Title: Ribosomal RNA small subunit methyltransferase A (rsmA), Streptomyces coelicolor

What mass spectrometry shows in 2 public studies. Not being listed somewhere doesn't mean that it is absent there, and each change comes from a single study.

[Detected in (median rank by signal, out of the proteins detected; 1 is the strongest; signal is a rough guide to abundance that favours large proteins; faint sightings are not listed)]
cultured cells: rank 980 of 2000 (2 studies, 800 to 1200)

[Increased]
Streptomyces coelicolor A3(2) scbA deletion strains grown on solid 79NG medium | atrA overexpression vs empty vector, both in scbA deletion strain, 27 h | 1.7x (n=3)

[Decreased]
Streptomyces coelicolor colonies grown on SFM agar | strain 2H1I vs wild type | 2x (n=3)
Streptomyces coelicolor colonies grown on SFM agar | strain 9H1A vs wild type | 1.8x (n=3)